**kinD (Sporulation kinase D), Bacillus subtilis**

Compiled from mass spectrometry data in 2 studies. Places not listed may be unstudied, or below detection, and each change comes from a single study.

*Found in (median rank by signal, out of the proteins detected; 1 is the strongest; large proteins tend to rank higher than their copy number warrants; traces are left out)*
  cultured cells [rank 1400 of 2200 (1 study)]

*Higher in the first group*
  pellicle biofilm of Bacillus subtilis NCIB 3610; 20 h vs 8 h of biofilm growth: 1.8-fold (n=3)
  pellicle biofilm of Bacillus subtilis NCIB 3610; 32 h vs 8 h of biofilm growth: 2-fold (n=3)